**PS O-36:0**

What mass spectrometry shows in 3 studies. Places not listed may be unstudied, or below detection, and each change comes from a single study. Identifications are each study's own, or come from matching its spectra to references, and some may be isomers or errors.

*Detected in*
- cultured cells (Trypanosoma brucei brucei)	2 studies
- spinal cord (Mus musculus)	1 study
- blood serum (Mus musculus)	1 study